Title: Proteins of abundant-protein-depleted human aqueous humor from cataract patients (pooled) (1 to 177 of 533)

Aqueous humor, the clear fluid filling the front chamber of the eye, was collected from adults undergoing cataract surgery and pooled. Abundant proteins such as albumin and immunoglobulins were partly removed with an antibody depletion column before label-free shotgun proteomics. The fluid bathes the corneal endothelium, lens and iris, so its proteins come both from plasma and from these eye tissues.

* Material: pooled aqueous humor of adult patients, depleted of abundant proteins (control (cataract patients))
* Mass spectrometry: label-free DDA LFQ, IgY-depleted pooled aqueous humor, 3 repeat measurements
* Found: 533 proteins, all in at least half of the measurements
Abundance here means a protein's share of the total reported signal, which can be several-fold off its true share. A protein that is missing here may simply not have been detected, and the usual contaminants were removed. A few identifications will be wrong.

{"Gene": "SERPINF1", "Accession": "P36955", "Protein": "Pigment epithelium-derived factor", "Abundance (%)": 14, "Detected in": "3/3"}
{"Gene": "ALB", "Accession": "P02768", "Protein": "Albumin", "Abundance (%)": 9.1, "Detected in": "3/3"}
{"Gene": "CP", "Accession": "P00450", "Protein": "Ceruloplasmin", "Abundance (%)": 6.6, "Detected in": "3/3"}
{"Gene": "PTGDS", "Accession": "P41222", "Protein": "Prostaglandin-H2 D-isomerase", "Abundance (%)": 6, "Detected in": "3/3"}
{"Gene": "GC", "Accession": "P02774", "Protein": "Vitamin D-binding protein", "Abundance (%)": 5.5, "Detected in": "3/3"}
{"Gene": "HPX", "Accession": "P02790", "Protein": "Hemopexin", "Abundance (%)": 4.8, "Detected in": "3/3"}
{"Gene": "CRYBB2", "Accession": "P43320", "Protein": "Beta-crystallin B2", "Abundance (%)": 3, "Detected in": "3/3"}
{"Gene": "TTR", "Accession": "P02766", "Protein": "Transthyretin", "Abundance (%)": 2.8, "Detected in": "3/3"}
{"Gene": "B2M", "Accession": "P61769", "Protein": "Beta-2-microglobulin", "Abundance (%)": 2.1, "Detected in": "3/3"}
{"Gene": "C4A", "Accession": "P0C0L4", "Protein": "Complement C4-A", "Abundance (%)": 2, "Detected in": "3/3"}
{"Gene": "CST3", "Accession": "P01034", "Protein": "Cystatin-C", "Abundance (%)": 1.8, "Detected in": "3/3"}
{"Gene": "DKK3", "Accession": "Q9UBP4", "Protein": "Dickkopf-related protein 3", "Abundance (%)": 1.7, "Detected in": "3/3"}
{"Gene": "TF", "Accession": "P02787", "Protein": "Serotransferrin", "Abundance (%)": 1.7, "Detected in": "3/3"}
{"Gene": "CLU", "Accession": "P10909", "Protein": "Clusterin", "Abundance (%)": 1.3, "Detected in": "3/3"}
{"Gene": "CFB", "Accession": "P00751", "Protein": "Complement factor B", "Abundance (%)": 1.2, "Detected in": "3/3"}
{"Gene": "IGFBP6", "Accession": "P24592", "Protein": "Insulin-like growth factor-binding protein 6", "Abundance (%)": 1.1, "Detected in": "3/3"}
{"Gene": "AHSG", "Accession": "P02765", "Protein": "Alpha-2-HS-glycoprotein", "Abundance (%)": 1, "Detected in": "3/3"}
{"Gene": "IGFBP7", "Accession": "Q16270", "Protein": "Insulin-like growth factor-binding protein 7", "Abundance (%)": 1, "Detected in": "3/3"}
{"Gene": "CRYGS", "Accession": "P22914", "Protein": "Gamma-crystallin S", "Abundance (%)": 0.92, "Detected in": "3/3"}
{"Gene": "RNASE1", "Accession": "P07998", "Protein": "Ribonuclease pancreatic", "Abundance (%)": 0.91, "Detected in": "3/3"}
{"Gene": "SERPINA3", "Accession": "P01011", "Protein": "Alpha-1-antichymotrypsin", "Abundance (%)": 0.88, "Detected in": "3/3"}
{"Gene": "APOA4", "Accession": "P06727", "Protein": "Apolipoprotein A-IV", "Abundance (%)": 0.82, "Detected in": "3/3"}
{"Gene": "ENPP2", "Accession": "Q13822", "Protein": "Autotaxin", "Abundance (%)": 0.81, "Detected in": "3/3"}
{"Gene": "A1BG", "Accession": "P04217", "Protein": "Alpha-1B-glycoprotein", "Abundance (%)": 0.81, "Detected in": "3/3"}
{"Gene": "IGHG1", "Accession": "P0DOX5", "Protein": "Immunoglobulin gamma-1 heavy chain", "Abundance (%)": 0.78, "Detected in": "3/3"}
{"Gene": "SPP1", "Accession": "P10451", "Protein": "Osteopontin", "Abundance (%)": 0.74, "Detected in": "3/3"}
{"Gene": "HRG", "Accession": "P04196", "Protein": "Histidine-rich glycoprotein", "Abundance (%)": 0.68, "Detected in": "3/3"}
{"Gene": "CRYBA1", "Accession": "P05813", "Protein": "Beta-crystallin A3", "Abundance (%)": 0.68, "Detected in": "3/3"}
{"Gene": "CLSTN1", "Accession": "O94985", "Protein": "Calsyntenin-1", "Abundance (%)": 0.66, "Detected in": "3/3"}
{"Gene": "GSN", "Accession": "P06396", "Protein": "Gelsolin", "Abundance (%)": 0.56, "Detected in": "3/3"}
{"Gene": "APOH", "Accession": "P02749", "Protein": "Beta-2-glycoprotein 1", "Abundance (%)": 0.56, "Detected in": "3/3"}
{"Gene": "SERPINC1", "Accession": "P01008", "Protein": "Antithrombin-III", "Abundance (%)": 0.55, "Detected in": "3/3"}
{"Gene": "C3", "Accession": "P01024", "Protein": "Complement C3", "Abundance (%)": 0.52, "Detected in": "3/3"}
{"Gene": "APLP2", "Accession": "Q06481", "Protein": "Amyloid beta precursor like protein 2", "Abundance (%)": 0.5, "Detected in": "3/3"}
{"Gene": "RBP4", "Accession": "P02753", "Protein": "Retinol-binding protein 4", "Abundance (%)": 0.49, "Detected in": "3/3"}
{"Gene": "RBP3", "Accession": "P10745", "Protein": "Retinol-binding protein 3", "Abundance (%)": 0.45, "Detected in": "3/3"}
{"Gene": "SOD1", "Accession": "P00441", "Protein": "Superoxide dismutase [Cu-Zn]", "Abundance (%)": 0.45, "Detected in": "3/3"}
{"Gene": "GPX3", "Accession": "P22352", "Protein": "Glutathione peroxidase 3", "Abundance (%)": 0.44, "Detected in": "3/3"}
{"Gene": "IGHA1", "Accession": "P01876", "Protein": "Immunoglobulin heavy constant alpha 1", "Abundance (%)": 0.44, "Detected in": "3/3"}
{"Gene": "CLEC3B", "Accession": "P05452", "Protein": "Tetranectin", "Abundance (%)": 0.43, "Detected in": "3/3"}
{"Gene": "CRYGC", "Accession": "P07315", "Protein": "Gamma-crystallin C", "Abundance (%)": 0.4, "Detected in": "3/3"}
{"Gene": "AMBP", "Accession": "P02760", "Protein": "Protein AMBP", "Abundance (%)": 0.4, "Detected in": "3/3"}
{"Gene": "SERPING1", "Accession": "P05155", "Protein": "Plasma protease C1 inhibitor", "Abundance (%)": 0.4, "Detected in": "3/3"}
{"Gene": "FAM3C", "Accession": "Q92520", "Protein": "Protein FAM3C", "Abundance (%)": 0.4, "Detected in": "3/3"}
{"Gene": "IGKC", "Accession": "P01834", "Protein": "Immunoglobulin kappa constant", "Abundance (%)": 0.39, "Detected in": "3/3"}
{"Gene": "CTSD", "Accession": "P07339", "Protein": "Cathepsin D", "Abundance (%)": 0.38, "Detected in": "3/3"}
{"Gene": "CFI", "Accession": "P05156", "Protein": "Complement factor I", "Abundance (%)": 0.38, "Detected in": "3/3"}
{"Gene": "OPTC", "Accession": "Q9UBM4", "Protein": "Opticin", "Abundance (%)": 0.38, "Detected in": "3/3"}
{"Gene": "KNG1", "Accession": "P01042", "Protein": "Kininogen-1", "Abundance (%)": 0.38, "Detected in": "3/3"}
{"Gene": "HP", "Accession": "P00738", "Protein": "Haptoglobin", "Abundance (%)": 0.36, "Detected in": "3/3"}
{"Gene": "SERPINA1", "Accession": "P01009", "Protein": "Alpha-1-antitrypsin", "Abundance (%)": 0.35, "Detected in": "3/3"}
{"Gene": "F2", "Accession": "P00734", "Protein": "Prothrombin", "Abundance (%)": 0.33, "Detected in": "3/3"}
{"Gene": "PLG", "Accession": "P00747", "Protein": "Plasminogen", "Abundance (%)": 0.31, "Detected in": "3/3"}
{"Gene": "LRG1", "Accession": "P02750", "Protein": "Leucine-rich alpha-2-glycoprotein", "Abundance (%)": 0.31, "Detected in": "3/3"}
{"Gene": "LUM", "Accession": "P51884", "Protein": "Lumican", "Abundance (%)": 0.3, "Detected in": "3/3"}
{"Gene": "APP", "Accession": "P05067", "Protein": "Amyloid-beta precursor protein", "Abundance (%)": 0.28, "Detected in": "3/3"}
{"Gene": "SPARCL1", "Accession": "Q14515", "Protein": "SPARC-like protein 1", "Abundance (%)": 0.28, "Detected in": "3/3"}
{"Gene": "IMPG2", "Accession": "Q9BZV3", "Protein": "Interphotoreceptor matrix proteoglycan 2", "Abundance (%)": 0.28, "Detected in": "3/3"}
{"Gene": "IGLC3/IGLC2/IGLC6", "Accession": "P0DOY3", "Protein": "Immunoglobulin lambda constant 3", "Abundance (%)": 0.27, "Detected in": "3/3"}
{"Gene": "CFD", "Accession": "P00746", "Protein": "Complement factor D", "Abundance (%)": 0.25, "Detected in": "3/3"}
{"Gene": "NPC2", "Accession": "P61916", "Protein": "NPC intracellular cholesterol transporter 2", "Abundance (%)": 0.25, "Detected in": "3/3"}
{"Gene": "ECM1", "Accession": "Q16610", "Protein": "Extracellular matrix protein 1", "Abundance (%)": 0.24, "Detected in": "3/3"}
{"Gene": "AGT", "Accession": "P01019", "Protein": "Angiotensinogen", "Abundance (%)": 0.23, "Detected in": "3/3"}
{"Gene": "EFEMP1", "Accession": "Q12805", "Protein": "EGF-containing fibulin-like extracellular matrix protein 1", "Abundance (%)": 0.21, "Detected in": "3/3"}
{"Gene": "B4GAT1", "Accession": "O43505", "Protein": "Beta-1,4-glucuronyltransferase 1", "Abundance (%)": 0.21, "Detected in": "3/3"}
{"Gene": "CHI3L1", "Accession": "P36222", "Protein": "Chitinase-3-like protein 1", "Abundance (%)": 0.2, "Detected in": "3/3"}
{"Gene": "SPARC", "Accession": "P09486", "Protein": "SPARC", "Abundance (%)": 0.19, "Detected in": "3/3"}
{"Gene": "LTBP2", "Accession": "Q14767", "Protein": "Latent-transforming growth factor beta-binding protein 2", "Abundance (%)": 0.19, "Detected in": "3/3"}
{"Gene": "SEMA7A", "Accession": "O75326", "Protein": "Semaphorin-7A", "Abundance (%)": 0.18, "Detected in": "3/3"}
{"Gene": "PSAP", "Accession": "P07602", "Protein": "Prosaposin", "Abundance (%)": 0.18, "Detected in": "3/3"}
{"Gene": "IGHG2", "Accession": "P01859", "Protein": "Immunoglobulin heavy constant gamma 2", "Abundance (%)": 0.18, "Detected in": "3/3"}
{"Gene": "FSTL1", "Accession": "Q12841", "Protein": "Follistatin-related protein 1", "Abundance (%)": 0.18, "Detected in": "3/3"}
{"Gene": "LYZ", "Accession": "P61626", "Protein": "Lysozyme C", "Abundance (%)": 0.18, "Detected in": "3/3"}
{"Gene": "APLP1", "Accession": "P51693", "Protein": "Amyloid beta precursor like protein 1", "Abundance (%)": 0.18, "Detected in": "3/3"}
{"Gene": "PGLYRP2", "Accession": "Q96PD5", "Protein": "N-acetylmuramoyl-L-alanine amidase", "Abundance (%)": 0.17, "Detected in": "3/3"}
{"Gene": "ITIH2", "Accession": "P19823", "Protein": "Inter-alpha-trypsin inhibitor heavy chain H2", "Abundance (%)": 0.17, "Detected in": "3/3"}
{"Gene": "CDH2", "Accession": "P19022", "Protein": "Cadherin-2", "Abundance (%)": 0.17, "Detected in": "3/3"}
{"Gene": "PCSK1N", "Accession": "Q9UHG2", "Protein": "ProSAAS", "Abundance (%)": 0.17, "Detected in": "3/3"}
{"Gene": "TGFBI", "Accession": "Q15582", "Protein": "Transforming growth factor-beta-induced protein ig-h3", "Abundance (%)": 0.17, "Detected in": "3/3"}
{"Gene": "APOA1", "Accession": "P02647", "Protein": "Apolipoprotein A-I", "Abundance (%)": 0.16, "Detected in": "3/3"}
{"Gene": "CRYBB1", "Accession": "P53674", "Protein": "Beta-crystallin B1", "Abundance (%)": 0.15, "Detected in": "3/3"}
{"Gene": "VTN", "Accession": "P04004", "Protein": "Vitronectin", "Abundance (%)": 0.14, "Detected in": "3/3"}
{"Gene": "TPM3/TPM4/TPM1/…", "Accession": "P06753", "Protein": "Tropomyosin alpha-3 chain", "Abundance (%)": 0.14, "Detected in": "2/3"}
{"Gene": "TPI1", "Accession": "P60174", "Protein": "Triosephosphate isomerase", "Abundance (%)": 0.14, "Detected in": "3/3"}
{"Gene": "ORM1", "Accession": "P02763", "Protein": "Alpha-1-acid glycoprotein 1", "Abundance (%)": 0.13, "Detected in": "3/3"}
{"Gene": "NUCB1", "Accession": "Q02818", "Protein": "Nucleobindin-1", "Abundance (%)": 0.13, "Detected in": "3/3"}
{"Gene": "AFM", "Accession": "P43652", "Protein": "Afamin", "Abundance (%)": 0.12, "Detected in": "3/3"}
{"Gene": "TPP1", "Accession": "O14773", "Protein": "Tripeptidyl-peptidase 1", "Abundance (%)": 0.12, "Detected in": "3/3"}
{"Gene": "CRTAC1", "Accession": "Q9NQ79", "Protein": "Cartilage acidic protein 1", "Abundance (%)": 0.11, "Detected in": "3/3"}
{"Gene": "TIMP1", "Accession": "P01033", "Protein": "Metalloproteinase inhibitor 1", "Abundance (%)": 0.11, "Detected in": "3/3"}
{"Gene": "A2M", "Accession": "P01023", "Protein": "Alpha-2-macroglobulin", "Abundance (%)": 0.11, "Detected in": "3/3"}
{"Gene": "FGA", "Accession": "P02671", "Protein": "Fibrinogen alpha chain", "Abundance (%)": 0.1, "Detected in": "3/3"}
{"Gene": "C1R", "Accession": "P00736", "Protein": "Complement C1r subcomponent", "Abundance (%)": 0.1, "Detected in": "3/3"}
{"Gene": "CRYGD", "Accession": "P07320", "Protein": "Gamma-crystallin D", "Abundance (%)": 0.1, "Detected in": "3/3"}
{"Gene": "ITIH4", "Accession": "Q14624", "Protein": "Inter-alpha-trypsin inhibitor heavy chain H4", "Abundance (%)": 0.096, "Detected in": "3/3"}
{"Gene": "SPON1", "Accession": "Q9HCB6", "Protein": "Spondin-1", "Abundance (%)": 0.093, "Detected in": "3/3"}
{"Gene": "APOE", "Accession": "P02649", "Protein": "Apolipoprotein E", "Abundance (%)": 0.093, "Detected in": "3/3"}
{"Gene": "MYOC", "Accession": "Q99972", "Protein": "Myocilin", "Abundance (%)": 0.093, "Detected in": "3/3"}
{"Gene": "ENO1", "Accession": "P06733", "Protein": "Alpha-enolase", "Abundance (%)": 0.092, "Detected in": "3/3"}
{"Gene": "CUTA", "Accession": "O60888", "Protein": "Protein CutA", "Abundance (%)": 0.091, "Detected in": "3/3"}
{"Gene": "COL9A2", "Accession": "Q14055", "Protein": "Collagen alpha-2(IX) chain", "Abundance (%)": 0.091, "Detected in": "3/3"}
{"Gene": "APOA2", "Accession": "P02652", "Protein": "Apolipoprotein A-II", "Abundance (%)": 0.09, "Detected in": "3/3"}
{"Gene": "CADM1", "Accession": "Q9BY67", "Protein": "Cell adhesion molecule 1", "Abundance (%)": 0.09, "Detected in": "3/3"}
{"Gene": "CFH", "Accession": "P08603", "Protein": "Complement factor H", "Abundance (%)": 0.09, "Detected in": "3/3"}
{"Gene": "HSPG2", "Accession": "P98160", "Protein": "Basement membrane-specific heparan sulfate proteoglycan core protein", "Abundance (%)": 0.087, "Detected in": "3/3"}
{"Gene": "COL9A3", "Accession": "Q14050", "Protein": "Collagen alpha-3(IX) chain", "Abundance (%)": 0.087, "Detected in": "3/3"}
{"Gene": "SPOCK1", "Accession": "Q08629", "Protein": "Testican-1", "Abundance (%)": 0.086, "Detected in": "3/3"}
{"Gene": "SCG5", "Accession": "P05408", "Protein": "Neuroendocrine protein 7B2", "Abundance (%)": 0.086, "Detected in": "3/3"}
{"Gene": "C1S", "Accession": "P09871", "Protein": "Complement C1s subcomponent", "Abundance (%)": 0.086, "Detected in": "3/3"}
{"Gene": "CPE", "Accession": "P16870", "Protein": "Carboxypeptidase E", "Abundance (%)": 0.084, "Detected in": "3/3"}
{"Gene": "F12", "Accession": "P00748", "Protein": "Coagulation factor XII", "Abundance (%)": 0.084, "Detected in": "3/3"}
{"Gene": "C2", "Accession": "P06681", "Protein": "Complement C2", "Abundance (%)": 0.077, "Detected in": "3/3"}
{"Gene": "IGFBP2", "Accession": "P18065", "Protein": "Insulin-like growth factor-binding protein 2", "Abundance (%)": 0.076, "Detected in": "3/3"}
{"Gene": "IGHG3", "Accession": "P01860", "Protein": "Immunoglobulin heavy constant gamma 3", "Abundance (%)": 0.076, "Detected in": "3/3"}
{"Gene": "CD59", "Accession": "P13987", "Protein": "CD59 glycoprotein", "Abundance (%)": 0.076, "Detected in": "3/3"}
{"Gene": "ITM2B", "Accession": "Q9Y287", "Protein": "Integral membrane protein 2B", "Abundance (%)": 0.075, "Detected in": "3/3"}
{"Gene": "VASN", "Accession": "Q6EMK4", "Protein": "Vasorin", "Abundance (%)": 0.072, "Detected in": "3/3"}
{"Gene": "SCG3", "Accession": "Q8WXD2", "Protein": "Secretogranin-3", "Abundance (%)": 0.071, "Detected in": "3/3"}
{"Gene": "FBN1", "Accession": "P35555", "Protein": "Fibrillin-1", "Abundance (%)": 0.071, "Detected in": "3/3"}
{"Gene": "SOD3", "Accession": "P08294", "Protein": "Extracellular superoxide dismutase [Cu-Zn]", "Abundance (%)": 0.07, "Detected in": "3/3"}
{"Gene": "PEBP4", "Accession": "Q96S96", "Protein": "Phosphatidylethanolamine-binding protein 4", "Abundance (%)": 0.068, "Detected in": "3/3"}
{"Gene": "GNS", "Accession": "P15586", "Protein": "N-acetylglucosamine-6-sulfatase", "Abundance (%)": 0.068, "Detected in": "3/3"}
{"Gene": "BTD", "Accession": "P43251", "Protein": "Biotinidase", "Abundance (%)": 0.066, "Detected in": "3/3"}
{"Gene": "CPAMD8", "Accession": "Q8IZJ3", "Protein": "C3 and PZP-like alpha-2-macroglobulin domain-containing protein 8", "Abundance (%)": 0.064, "Detected in": "3/3"}
{"Gene": "C7", "Accession": "P10643", "Protein": "Complement component C7", "Abundance (%)": 0.064, "Detected in": "3/3"}
{"Gene": "NRCAM", "Accession": "Q92823", "Protein": "Neuronal cell adhesion molecule", "Abundance (%)": 0.064, "Detected in": "3/3"}
{"Gene": "VGF", "Accession": "O15240", "Protein": "Neurosecretory protein VGF", "Abundance (%)": 0.063, "Detected in": "3/3"}
{"Gene": "TIMP2", "Accession": "P16035", "Protein": "Metalloproteinase inhibitor 2", "Abundance (%)": 0.063, "Detected in": "3/3"}
{"Gene": "FABP5", "Accession": "Q01469", "Protein": "Fatty acid-binding protein 5", "Abundance (%)": 0.063, "Detected in": "3/3"}
{"Gene": "IGFBP4", "Accession": "P22692", "Protein": "Insulin-like growth factor-binding protein 4", "Abundance (%)": 0.062, "Detected in": "3/3"}
{"Gene": "ITIH1", "Accession": "P19827", "Protein": "Inter-alpha-trypsin inhibitor heavy chain H1", "Abundance (%)": 0.061, "Detected in": "3/3"}
{"Gene": "FCGBP", "Accession": "Q9Y6R7", "Protein": "IgGFc-binding protein", "Abundance (%)": 0.06, "Detected in": "3/3"}
{"Gene": "PEBP1", "Accession": "P30086", "Protein": "Phosphatidylethanolamine-binding protein 1", "Abundance (%)": 0.059, "Detected in": "3/3"}
{"Gene": "CRYBA4", "Accession": "P53673", "Protein": "Beta-crystallin A4", "Abundance (%)": 0.059, "Detected in": "3/3"}
{"Gene": "PGAM1/PGAM2/PGAM4", "Accession": "P18669", "Protein": "Phosphoglycerate mutase 1", "Abundance (%)": 0.058, "Detected in": "3/3"}
{"Gene": "RNASET2", "Accession": "O00584", "Protein": "Ribonuclease T2", "Abundance (%)": 0.058, "Detected in": "3/3"}
{"Gene": "SELENOP", "Accession": "P49908", "Protein": "Selenoprotein P", "Abundance (%)": 0.057, "Detected in": "3/3"}
{"Gene": "DAG1", "Accession": "Q14118", "Protein": "Dystroglycan 1", "Abundance (%)": 0.055, "Detected in": "3/3"}
{"Gene": "FGG", "Accession": "P02679", "Protein": "Fibrinogen gamma chain", "Abundance (%)": 0.054, "Detected in": "3/3"}
{"Gene": "LSAMP", "Accession": "Q13449", "Protein": "Limbic system-associated membrane protein", "Abundance (%)": 0.054, "Detected in": "3/3"}
{"Gene": "C9", "Accession": "P02748", "Protein": "Complement component C9", "Abundance (%)": 0.053, "Detected in": "3/3"}
{"Gene": "RARRES2", "Accession": "Q99969", "Protein": "Retinoic acid receptor responder protein 2", "Abundance (%)": 0.052, "Detected in": "3/3"}
{"Gene": "HBB", "Accession": "P68871", "Protein": "Hemoglobin subunit beta", "Abundance (%)": 0.051, "Detected in": "3/3"}
{"Gene": "FGB", "Accession": "P02675", "Protein": "Fibrinogen beta chain", "Abundance (%)": 0.05, "Detected in": "3/3"}
{"Gene": "COL18A1", "Accession": "P39060", "Protein": "Collagen alpha-1(XVIII) chain", "Abundance (%)": 0.049, "Detected in": "3/3"}
{"Gene": "NCAM1", "Accession": "P13591", "Protein": "Neural cell adhesion molecule 1", "Abundance (%)": 0.048, "Detected in": "3/3"}
{"Gene": "C6", "Accession": "P13671", "Protein": "Complement component C6", "Abundance (%)": 0.048, "Detected in": "3/3"}
{"Gene": "APOB", "Accession": "P04114", "Protein": "Apolipoprotein B-100", "Abundance (%)": 0.046, "Detected in": "3/3"}
{"Gene": "PAPPA2", "Accession": "Q9BXP8", "Protein": "Pappalysin-2", "Abundance (%)": 0.045, "Detected in": "3/3"}
{"Gene": "SPOCK2", "Accession": "Q92563", "Protein": "Testican-2", "Abundance (%)": 0.045, "Detected in": "3/3"}
{"Gene": "SERPINI1", "Accession": "Q99574", "Protein": "Neuroserpin", "Abundance (%)": 0.045, "Detected in": "3/3"}
{"Gene": "CHRDL1", "Accession": "Q9BU40", "Protein": "Chordin-like protein 1", "Abundance (%)": 0.043, "Detected in": "3/3"}
{"Gene": "HABP2", "Accession": "Q14520", "Protein": "Factor VII-activating protease", "Abundance (%)": 0.041, "Detected in": "3/3"}
{"Gene": "CHL1", "Accession": "O00533", "Protein": "Neural cell adhesion molecule L1-like protein", "Abundance (%)": 0.041, "Detected in": "3/3"}
{"Gene": "ADAMTS1", "Accession": "Q9UHI8", "Protein": "A disintegrin and metalloproteinase with thrombospondin motifs 1", "Abundance (%)": 0.041, "Detected in": "3/3"}
{"Gene": "ANG", "Accession": "P03950", "Protein": "Angiogenin", "Abundance (%)": 0.04, "Detected in": "3/3"}
{"Gene": "CD14", "Accession": "P08571", "Protein": "Monocyte differentiation antigen CD14", "Abundance (%)": 0.04, "Detected in": "3/3"}
{"Gene": "NEGR1", "Accession": "Q7Z3B1", "Protein": "Neuronal growth regulator 1", "Abundance (%)": 0.04, "Detected in": "3/3"}
{"Gene": "SCG2", "Accession": "P13521", "Protein": "Secretogranin-2", "Abundance (%)": 0.037, "Detected in": "3/3"}
{"Gene": "IMPG1", "Accession": "Q17R60", "Protein": "Interphotoreceptor matrix proteoglycan 1", "Abundance (%)": 0.036, "Detected in": "3/3"}
{"Gene": "CTBS", "Accession": "Q01459", "Protein": "Di-N-acetylchitobiase", "Abundance (%)": 0.036, "Detected in": "3/3"}
{"Gene": "WIF1", "Accession": "Q9Y5W5", "Protein": "Wnt inhibitory factor 1", "Abundance (%)": 0.035, "Detected in": "3/3"}
{"Gene": "CTSB", "Accession": "P07858", "Protein": "Cathepsin B", "Abundance (%)": 0.035, "Detected in": "3/3"}
{"Gene": "CNTN1", "Accession": "Q12860", "Protein": "Contactin-1", "Abundance (%)": 0.035, "Detected in": "3/3"}
{"Gene": "SEZ6", "Accession": "Q53EL9", "Protein": "Seizure protein 6 homolog", "Abundance (%)": 0.034, "Detected in": "3/3"}
{"Gene": "LGALS3BP", "Accession": "Q08380", "Protein": "Galectin-3-binding protein", "Abundance (%)": 0.033, "Detected in": "3/3"}
{"Gene": "CA3", "Accession": "P07451", "Protein": "Carbonic anhydrase 3", "Abundance (%)": 0.033, "Detected in": "3/3"}
{"Gene": "CADM2", "Accession": "Q8N3J6", "Protein": "Cell adhesion molecule 2", "Abundance (%)": 0.032, "Detected in": "3/3"}
{"Gene": "F5", "Accession": "P12259", "Protein": "Coagulation factor V", "Abundance (%)": 0.031, "Detected in": "3/3"}
{"Gene": "VCAN", "Accession": "P13611", "Protein": "Versican core protein", "Abundance (%)": 0.031, "Detected in": "3/3"}
{"Gene": "NTM", "Accession": "Q9P121", "Protein": "Neurotrimin", "Abundance (%)": 0.029, "Detected in": "3/3"}
{"Gene": "TWSG1", "Accession": "Q9GZX9", "Protein": "Twisted gastrulation protein homolog 1", "Abundance (%)": 0.029, "Detected in": "3/3"}
{"Gene": "HEXB", "Accession": "P07686", "Protein": "Beta-hexosaminidase subunit beta", "Abundance (%)": 0.029, "Detected in": "3/3"}
{"Gene": "FRZB", "Accession": "Q92765", "Protein": "Secreted frizzled-related protein 3", "Abundance (%)": 0.029, "Detected in": "3/3"}
{"Gene": "AZGP1", "Accession": "P25311", "Protein": "Zinc-alpha-2-glycoprotein", "Abundance (%)": 0.028, "Detected in": "3/3"}
{"Gene": "SERPINA7", "Accession": "P05543", "Protein": "Thyroxine-binding globulin", "Abundance (%)": 0.028, "Detected in": "3/3"}
{"Gene": "IGHM", "Accession": "P01871", "Protein": "Immunoglobulin heavy constant mu", "Abundance (%)": 0.027, "Detected in": "3/3"}

Pigment epithelium-derived factor, prostaglandin D synthase, transthyretin and cystatin C rank near the top alongside plasma proteins such as albumin, ceruloplasmin, hemopexin and vitamin D-binding protein, a typical aqueous humor pattern. Lens crystallins (beta-crystallin B2, gamma-crystallin S, beta-crystallin A3, gamma-crystallin C) are also prominent, which may reflect lens proteins leaking into the fluid of cataractous eyes. Depletion is incomplete, so albumin still ranks high. The three replicates are repeat measurements of one pool from five patients, so they do not capture differences between individuals.